# CCDC39, Coiled-coil domain-containing protein 39, Homo sapiens

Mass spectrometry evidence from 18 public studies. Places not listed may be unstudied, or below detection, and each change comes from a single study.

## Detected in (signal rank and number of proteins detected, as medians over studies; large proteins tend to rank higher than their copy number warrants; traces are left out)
bronchoalveolar lavage fluid [no. 1300 of 4600 (1 study)]
sperm [no. 1200 of 4000 (7 studies, 500 to 1500)]
nasal epithelium ALI culture [no. 1500 of 4300 (1 study)]
nasal epithelium ALI culture (Homo sapiens with Severe acute respiratory syndrome coronavirus 2) [no. 1500 of 4300 (1 study)]
neutrophils [no. 1600 of 2800 (1 study)]
honeycomb cyst airway [no. 1800 of 3500 (1 study)]
endometrium [no. 2200 of 4000 (1 study)]
bronchial epithelial cells [no. 2500 of 3700 (1 study)]
Merkel cell carcinoma xenograft tumor (Homo sapiens with Mus musculus) [no. 5200 of 11000 (1 study)]
testis [no. 3800 of 5700 (1 study)]

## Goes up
iPSC 201B7 vs parental dermal fibroblasts [human induced pluripotent stem cells 201B7 vs human dermal fibroblasts HDF1388 in culture]: quantified only in iPSC (n=3)

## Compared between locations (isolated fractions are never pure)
isolated cerebral vessels vs bulk cortical tissue [cortical brain tissue of healthy adult humans]: 10× lower (n=4)
FOXJ1-positive vs FOXJ1-negative epithelium [laser-microdissected epithelial cells from human fallopian tube lesions and high-grade serous carcinoma]: 2.9× higher (n=25)